== Bcl7a – B-cell CLL/lymphoma 7 protein family member A in Rattus norvegicus [A0ABK0M5B7] ==

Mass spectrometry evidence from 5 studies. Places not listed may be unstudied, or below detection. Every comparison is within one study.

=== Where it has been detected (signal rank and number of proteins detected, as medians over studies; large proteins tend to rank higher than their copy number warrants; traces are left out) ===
* PC12 cells [#1200 of 3900 (1 study)]
* INS-1E cells [#2600 of 10000 (1 study)]
* hippocampus [#4600 of 8500 (2 studies)]
* heart [#4500 of 6700 (1 study)]

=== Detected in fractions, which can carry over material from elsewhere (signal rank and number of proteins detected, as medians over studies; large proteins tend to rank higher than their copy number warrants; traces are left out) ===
* INS-1E cells, nucleus [#930 of 9300 (1 study)]
* INS-1E cells, membranes [#2100 of 9300 (1 study)]

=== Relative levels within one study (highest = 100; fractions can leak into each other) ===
* fractions of INS-1E cells: nucleus 100, membranes 20, whole 17, cytoplasm 13

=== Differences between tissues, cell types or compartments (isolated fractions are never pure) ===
* cytoplasm vs total lysate [Rattus norvegicus INS-1E cells]: 1.7-fold lower (n=3)
* nucleus vs total lysate [Rattus norvegicus INS-1E cells]: 5.3-fold higher (n=3)